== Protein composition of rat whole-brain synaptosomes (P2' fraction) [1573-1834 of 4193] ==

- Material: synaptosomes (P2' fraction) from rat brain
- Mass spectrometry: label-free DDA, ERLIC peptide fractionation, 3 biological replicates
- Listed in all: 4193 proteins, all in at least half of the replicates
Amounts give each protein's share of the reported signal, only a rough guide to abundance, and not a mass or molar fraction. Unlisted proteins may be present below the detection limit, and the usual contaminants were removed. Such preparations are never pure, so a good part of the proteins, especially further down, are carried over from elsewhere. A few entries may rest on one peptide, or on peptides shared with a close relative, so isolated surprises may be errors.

rank	gene	description	amount (ppm)	found in
1573	Psma6	Proteasome subunit alpha type-6	49	3/3
1574	Ist1	IST1 homolog	49	3/3
1575	Drg2	Protein Drg2	49	3/3
1576	Rims2	Regulating synaptic membrane exocytosis protein 2	49	3/3
1577	Higd2a	HIG1 domain family, member 2A	49	3/3
1578	Chchd4	Mitochondrial intermembrane space import and assembly protein 40	49	3/3
1579	Rps26	Small ribosomal subunit protein eS26	49	3/3
1580	Cnnm1	Cyclin M1 (Predicted)	48	3/3
1581	Rtcd1	Protein Rtcd1	48	2/3
1582	Strn4	Protein Strn4	48	3/3
1583	Mblac2	Protein Mblac2	48	3/3
1584	Kcnma1	Calcium-activated potassium channel subunit alpha-1	48	3/3
1585	Strn	RCG61894, isoform CRA_a	48	3/3
1586	Numbl	Numb-like protein	48	3/3
1587	Kif21a	Protein Kif21a	48	3/3
1588	Marchf5	Membrane-associated ring finger (C3HC4) 5	48	3/3
1589	Myo6	Protein Myo6	48	3/3
1590	Kcnc3	Potassium voltage-gated channel subfamily C member 3	48	3/3
1591	Kcnc1	Voltage-gated potassium channel KCNC1	48	3/3
1592	Rpl5	Large ribosomal subunit protein uL18	48	3/3
1593	Bcan	Brevican core protein	48	3/3
1594	Tmx1	Protein Tmx1	48	3/3
1595	Zadh2	Protein Zadh2	48	3/3
1596	Sumo2	Small ubiquitin-related modifier	48	3/3
1597	Gfm1	Elongation factor G, mitochondrial	48	3/3
1598	Msrb2	Methionine-R-sulfoxide reductase B2, mitochondrial	48	3/3
1599	Hsdl2	Hydroxysteroid dehydrogenase-like protein 2	47	3/3
1600	Twf1	Twinfilin-1	47	3/3
1601	Usp9x	Protein Usp9x	47	3/3
1602	Tpd52	Protein Tpd52	47	3/3
1603	Eloc	Elongin-C	47	3/3
1604	Pgls	6-phosphogluconolactonase	47	3/3
1605	Ggt7	Glutathione hydrolase 7	47	3/3
1606	Ubqln1	Ubiquilin 1, isoform CRA_a	47	3/3
1607	Rpl18a	Large ribosomal subunit protein eL20	47	3/3
1608	Psmd1	26S proteasome non-ATPase regulatory subunit 1	47	3/3
1609	Snx2	Protein Snx2	47	3/3
1610	Cops4	COP9 signalosome complex subunit 4	47	3/3
1611	Abhd3	Abhydrolase domain containing 3 (Predicted)	47	3/3
1612	Itm2b	Integral membrane protein 2B	47	3/3
1613	Ccdc51	Coiled-coil domain-containing protein 51	47	3/3
1614	Cisd2	Protein Cisd2	46	3/3
1615	Tecr	Very-long-chain enoyl-CoA reductase	46	3/3
1616	Purg	Protein Purg	46	3/3
1617	Sar1b	Small COPII coat GTPase SAR1B	46	3/3
1618	App	Amyloid-beta precursor protein	46	3/3
1619	Itsn2	Protein Itsn2	46	3/3
1620	Hip1r	Protein Hip1r	46	3/3
1621	Fam126b	Family with sequence similarity 126, member B	46	3/3
1622	Cbr3	Carbonyl reductase [NADPH] 3	46	3/3
1623	Cacna2d2	Voltage-dependent calcium channel subunit alpha-2/delta-2	46	3/3
1624	Cdk5	Cyclin-dependent kinase 5	46	3/3
1625	Rpl7	60S ribosomal protein L7	46	3/3
1626	Tomm20	Mitochondrial import receptor subunit TOM20 homolog	46	3/3
1627	Prxl2b	Prostamide/prostaglandin F synthase	46	3/3
1628	Rpl4	Large ribosomal subunit protein uL4	46	3/3
1629	Adcyap1r1	Pituitary adenylate cyclase-activating polypeptide type I receptor	46	3/3
1630	Psmc5	26S proteasome regulatory subunit 8	46	3/3
1631	Ablim2	Actin-binding LIM protein 2	46	3/3
1632	Klc2	Kinesin light chain 2 (Predicted), isoform CRA_b	46	3/3
1633	Ppme1	Protein phosphatase methylesterase 1	46	3/3
1634	Rpl6-ps1	60S ribosomal protein L6	46	3/3
1635	Lcp1	Lymphocyte cytosolic protein 1	46	3/3
1636	LOC100362814	Protein LOC100362814	46	3/3
1637	Psmd13	26S proteasome non-ATPase regulatory subunit 13	46	3/3
1638	Zwint	Outer kinetochore KNL1 complex subunit ZWINT	46	3/3
1639	Coro7	Coronin-7	46	3/3
1640	Vac14	Protein VAC14 homolog	46	3/3
1641	Fkbp4	Peptidyl-prolyl cis-trans isomerase FKBP4	45	3/3
1642	Blvra	Biliverdin reductase A	45	3/3
1643	Hacd3	Protein Hacd3	45	3/3
1644	Cdv3	Protein CDV3 homolog	45	3/3
1645	Psmc1	26S proteasome regulatory subunit 4	45	3/3
1646	Iscu	Iron-sulfur cluster scaffold homolog (E. coli)	45	3/3
1647	Sv2c	Synaptic vesicle glycoprotein 2C	45	3/3
1648	Tamm41	Phosphatidate cytidylyltransferase, mitochondrial	45	3/3
1649	Arhgap44	Rho GTPase-activating protein 44	45	3/3
1650	Kcnip4	Kv channel-interacting protein 4	45	3/3
1651	C2cd2l	Protein C2cd2l	45	3/3
1652	Bphl	Biphenyl hydrolase-like (Serine hydrolase)	45	3/3
1653	Eif5	Eukaryotic translation initiation factor 5	45	3/3
1654	Suox	Sulfite oxidase	45	3/3
1655	Usp14	Protein Usp14	45	3/3
1656	Epb41	Uncharacterized protein	45	3/3
1657	Rpl14	60S ribosomal protein L14	45	3/3
1658	Guk1	Guanylate kinase 1, isoform CRA_a	44	3/3
1659	Myo1b	Unconventional myosin-Ib	44	3/3
1660	Hmgcl	Hydroxymethylglutaryl-CoA lyase, mitochondrial	44	3/3
1661	Plcb4	1-phosphatidylinositol 4,5-bisphosphate phosphodiesterase beta-4	44	3/3
1662	Cyld	Ubiquitin carboxyl-terminal hydrolase CYLD	44	3/3
1663	Mfn1	Mitofusin-1	44	3/3
1664	Gdpd1	Glycerophosphodiester phosphodiesterase domain-containing protein 1	44	3/3
1665	Bcs1l	BCS1-like (Yeast)	44	3/3
1666	Myo5c	Protein Myo5c	44	3/3
1667	Oxa1l	Protein Oxa1l	44	3/3
1668	Ssh1	Protein Ssh1	44	3/3
1669	Faf2	FAS-associated factor 2	44	3/3
1670	Timm8b	Mitochondrial import inner membrane translocase subunit Tim8 B	44	3/3
1671	Svip	Small VCP/p97-interacting protein	44	3/3
1672	Adgrb3	Brain-specific angiogenesis inhibitor 3 (Predicted)	44	3/3
1673	Mapk10	Mitogen-activated protein kinase	44	3/3
1674	Capn2	Calpain-2 catalytic subunit	43	3/3
1675	Scarb2	Lysosome membrane protein 2	43	3/3
1676	Sik3	Protein Sik3	43	3/3
1677	Nceh1	Neutral cholesterol ester hydrolase 1	43	3/3
1678	Rps13	Small ribosomal subunit protein uS15	43	3/3
1679	Rpl30	Large ribosomal subunit protein eL30	43	3/3
1680	Nectin1	Poliovirus receptor-related 1	43	3/3
1681	Grip1	Glutamate receptor-interacting protein 1	43	3/3
1682	Esd	S-formylglutathione hydrolase	43	3/3
1683	Lactb	Lactamase, beta (Predicted)	43	3/3
1684	Ddx3x	Protein Ddx3x	43	3/3
1685	Psmd14	Proteasome (Prosome, macropain) 26S subunit, non-ATPase, 14	42	3/3
1686	Wdfy1	Protein Wdfy1	42	3/3
1687	Acaa1a	3-ketoacyl-CoA thiolase A, peroxisomal	42	3/3
1688	Vcl	Vinculin	42	3/3
1689	Rexo2	Oligoribonuclease, mitochondrial	42	3/3
1690	Cmtm5	Protein Cmtm5	42	3/3
1691	Homer2	Homer protein homolog 2	42	3/3
1692	Ildr2	Protein Ildr2	42	3/3
1693	Psmd2	26S proteasome non-ATPase regulatory subunit 2	42	3/3
1694	Copb2	Coatomer subunit beta'	42	3/3
1695	Gatm	Glycine amidinotransferase, mitochondrial	42	3/3
1696	Tpp2	Tripeptidyl-peptidase 2	42	3/3
1697	Tstd3	Protein Tstd3	42	3/3
1698	Mrps34	Mitochondrial ribosomal protein S34 (Predicted), isoform CRA_a	42	3/3
1699	Ca8	Carbonic anhydrase-related protein	42	3/3
1700	Aldh1l1	Cytosolic 10-formyltetrahydrofolate dehydrogenase	42	3/3
1701	Pptc7	Protein Pptc7	42	3/3
1702	Dnah1	Dynein axonemal heavy chain 1	42	3/3
1703	Tbrg4	FAST kinase domain-containing protein 4	42	3/3
1704	Mcee	Methylmalonyl CoA epimerase (Predicted), isoform CRA_d	42	3/3
1705	Pdpr	Protein Pdpr	42	3/3
1706	Nmt1	Glycylpeptide N-tetradecanoyltransferase 1	42	3/3
1707	Pif1	ATP-dependent DNA helicase PIF1	41	2/3
1708	Slc9a1	Sodium/hydrogen exchanger 1	41	3/3
1709	Osbpl1a	Oxysterol-binding protein	41	3/3
1710	Gars1	Glycine--tRNA ligase	41	3/3
1711	Psmb2	Proteasome subunit beta type-2	41	3/3
1712	Dgkb	Diacylglycerol kinase	41	3/3
1713	M0RCH4	Uncharacterized protein	41	2/3
1714	Rps11	Small ribosomal subunit protein uS17	41	3/3
1715	Cpt2	Carnitine O-palmitoyltransferase 2, mitochondrial	41	3/3
1716	Lysmd1	LysM and putative peptidoglycan-binding domain-containing protein 1	41	3/3
1717	Rps12	Small ribosomal subunit protein eS12	41	3/3
1718	LOC683897	Protein LOC683897	41	3/3
1719	Rpl19	Large ribosomal subunit protein eL19	41	3/3
1720	Fbxl16	F-box/LRR-repeat protein 16	41	3/3
1721	Rpl3	Large ribosomal subunit protein uL3	41	3/3
1722	Dap3	Disks large-associated protein 3	41	3/3
1723	Chmp5	Charged multivesicular body protein 5	41	3/3
1724	Tmx4	Protein Tmx4	41	3/3
1725	Slc6a3	Sodium-dependent dopamine transporter	41	3/3
1726	Dcakd	Dephospho-CoA kinase domain-containing protein	41	3/3
1727	Ak2	Adenylate kinase 2, mitochondrial	41	3/3
1728	Mrps26	Small ribosomal subunit protein mS26	41	3/3
1729	Efr3b	Protein Efr3b	40	3/3
1730	Srgap2	SLIT-ROBO Rho GTPase-activating protein 2	40	3/3
1731	Trim2	Tripartite motif-containing protein 2	40	3/3
1732	Pgs1	Protein Pgs1	40	3/3
1733	Pank4	Pantothenate kinase 4	40	3/3
1734	Ndufaf2	Protein Ndufaf2	40	3/3
1735	Elmo1	Engulfment and cell motility 1, ced-12 homolog (C. elegans) (Predicted), isoform CRA_a	40	3/3
1736	Psmc3	26S proteasome regulatory subunit 6A	40	3/3
1737	Ptpra	Receptor-type tyrosine-protein phosphatase	40	3/3
1738	Psmc4	26S proteasome regulatory subunit 6B	40	3/3
1739	Clpb	Caseinolytic peptidase B protein homolog	40	3/3
1740	Mtx3	Protein Mtx3	40	3/3
1741	Pde1b	Dual specificity calcium/calmodulin-dependent 3',5'-cyclic nucleotide phosphodiesterase 1B	40	3/3
1742	Cnih2	Protein cornichon homolog 2	40	3/3
1743	Rasgrf2	Ras-specific guanine nucleotide-releasing factor 2	40	3/3
1744	Mrpl21	Mitochondrial ribosomal protein L21 (Predicted), isoform CRA_a	40	3/3
1745	Ipo5	Protein Ipo5	40	3/3
1746	Scn3a	Sodium channel protein type 3 subunit alpha	40	3/3
1747	Folh1	Folate hydrolase	40	3/3
1748	Epdr1	Mammalian ependymin-related protein 1	40	3/3
1749	Ppp1r1a	Protein phosphatase 1 regulatory subunit 1A	40	3/3
1750	LOC100360057	Protein LOC100360057	40	3/3
1751	Aprt	Adenine phosphoribosyltransferase	40	3/3
1752	G6pdx	Glucose-6-phosphate 1-dehydrogenase	39	3/3
1753	LOC102550385	Protein LOC102550385	39	3/3
1754	Asap2	Protein Asap2	39	3/3
1755	Dtna	Dystrobrevin	39	3/3
1756	Pde10a	cAMP and cAMP-inhibited cGMP 3',5'-cyclic phosphodiesterase 10A	39	3/3
1757	Vps4a	Vacuolar protein sorting-associated protein 4A	39	3/3
1758	Sepw1	Selenoprotein W	39	3/3
1759	Cops7a	Protein Cops7a	39	3/3
1760	Ccdc112	Protein Ccdc112	39	3/3
1761	Timm10b	Mitochondrial import inner membrane translocase subunit Tim10 B	39	3/3
1762	Dmtn	Erythrocyte protein band 4.9 (Predicted), isoform CRA_a	39	3/3
1763	Cab39	Protein Cab39	39	3/3
1764	Kcnj10	ATP-sensitive inward rectifier potassium channel 10	39	3/3
1765	Rps9	Small ribosomal subunit protein uS4	39	3/3
1766	Adam11	A disintegrin and metallopeptidase domain 11 (Predicted), isoform CRA_a	39	3/3
1767	Nme3	Nucleoside diphosphate kinase	39	3/3
1768	Scn1b	Sodium channel subunit beta-1	39	3/3
1769	Tom1	Protein Tom1	39	3/3
1770	LOC498555	Protein LOC100362751	39	3/3
1771	Cars2	Protein Cars2	39	3/3
1772	Rab24	Max dimerization protein 3	39	3/3
1773	Dtnb	Dystrobrevin	39	3/3
1774	Rgs7bp	Regulator of G-protein signaling 7-binding protein	39	3/3
1775	Rpl10	Large ribosomal subunit protein uL16	39	3/3
1776	Acot1	Acyl-coenzyme A thioesterase 1	39	3/3
1777	Alg2	Asparagine-linked glycosylation 2 homolog (Yeast, alpha-1,3-mannosyltransferase), isoform CRA_a	39	3/3
1778	Grin2a	Glutamate receptor ionotropic, NMDA 2A	39	3/3
1779	Psmd6	Proteasome (Prosome, macropain) 26S subunit, non-ATPase, 6	39	3/3
1780	Ap1m1	AP-1 complex subunit mu-1	39	3/3
1781	Rasgrf1	Ras-specific guanine nucleotide-releasing factor 1	38	3/3
1782	Surf4	Surfeit locus protein 1	38	3/3
1783	Ptpmt1	Phosphatidylglycerophosphatase and protein-tyrosine phosphatase 1	38	3/3
1784	Myo15a	Protein Myo15a	38	3/3
1785	Crtc1	CREB-regulated transcription coactivator 1	38	3/3
1786	Btbd8	BTB/POZ domain-containing protein 8	38	3/3
1787	Hdhd2	Haloacid dehalogenase-like hydrolase domain-containing protein 2	38	3/3
1788	Wfs1	Protein Wfs1	38	3/3
1789	Pnpo	Pyridoxine-5'-phosphate oxidase	38	3/3
1790	Rack1	Small ribosomal subunit protein RACK1	38	3/3
1791	Asnsd1	Protein Asnsd1	38	2/3
1792	Sars2	Protein Sars2	38	3/3
1793	Tomm40l	Mitochondrial import receptor subunit TOM40B	38	3/3
1794	Adrm1	Proteasomal ubiquitin receptor ADRM1	38	3/3
1795	Nisch	Nischarin	38	3/3
1796	Ppp1r21	Protein Ppp1r21	38	3/3
1797	Cd34	CD34 antigen (Predicted)	38	3/3
1798	Cntfr	Ciliary neurotrophic factor receptor subunit alpha	38	3/3
1799	Tln1	Protein Tln1	38	3/3
1800	Vps26a	Vacuolar protein sorting-associated protein 26A	38	3/3
1801	Begain	Brain-enriched guanylate kinase-associated protein	38	3/3
1802	Vps45	Vacuolar protein sorting-associated protein 45	38	3/3
1803	Rpl31	Large ribosomal subunit protein eL31	38	3/3
1804	Naxe	NAD(P)H-hydrate epimerase	38	3/3
1805	Mrps27	Mitochondrial ribosomal protein S27 (Predicted), isoform CRA_b	38	3/3
1806	Rheb	GTP-binding protein Rheb	38	3/3
1807	Tpd52l2	Tumor protein D54	38	3/3
1808	Wdr47	Protein Wdr47	38	3/3
1809	Eps15l1	Protein Eps15l1	38	3/3
1810	Csnk1e	Casein kinase 1 epsilon	38	3/3
1811	Arhgap35	Rho GTPase-activating protein 35	38	3/3
1812	Actr10	ARP10 actin-related protein 10 homolog (S. cerevisiae)	38	3/3
1813	Rapgef2	Rap guanine nucleotide exchange factor 2	37	3/3
1814	RGD1565183	Protein LOC100362069	37	3/3
1815	Chmp6	Chromatin modifying protein 6 (Predicted)	37	3/3
1816	Slc9a6	Sodium/hydrogen exchanger 6	37	3/3
1817	Rps15-ps2	Protein Rps15-ps2	37	2/3
1818	Grk2	Beta-adrenergic receptor kinase 1	37	3/3
1819	Strn3	Striatin-3	37	3/3
1820	Pdap1	28 kDa heat- and acid-stable phosphoprotein	37	3/3
1821	Sec23a	Protein Sec23a	37	3/3
1822	Hccs	Protein Hccs	37	3/3
1823	Yes1	Tyrosine-protein kinase	37	3/3
1824	Aplp2	Amyloid-like protein 2	37	3/3
1825	Pnpt1	Polyribonucleotide nucleotidyltransferase 1	37	3/3
1826	Prosc	Proline synthetase co-transcribed (Predicted)	37	3/3
1827	Sdr39u1	Protein Sdr39u1	37	3/3
1828	Smap2	Protein Smap2	37	3/3
1829	Sec62	Translocation protein SEC62	37	3/3
1830	Arl6ip5	PRA1 family protein 3	37	3/3
1831	RGD1307235	Protein RGD1307235	37	3/3
1832	Plxna3	Plexin-A3	37	2/3
1833	Ufc1	Ubiquitin-fold modifier-conjugating enzyme 1	37	3/3
1834	Rpl26	60S ribosomal protein L26	37	3/3